## CCDC53 (Coiled-coil domain-containing protein 53), Gallus gallus

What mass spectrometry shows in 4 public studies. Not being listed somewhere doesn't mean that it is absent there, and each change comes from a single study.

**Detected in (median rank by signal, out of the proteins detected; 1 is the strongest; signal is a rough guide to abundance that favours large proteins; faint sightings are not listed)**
- liver [no. 3200 of 5300 (1 study)]
- bursa of Fabricius (Gallus gallus with Reticuloendotheliosis virus) [no. 3500 of 5600 (1 study)]
- chondrogenic micromass culture [no. 4100 of 5900 (1 study)]

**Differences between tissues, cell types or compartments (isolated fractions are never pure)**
- migrasomes (trypsin) vs cell body, in Gallus gallus embryo cells: 1.4-fold lower (n=2)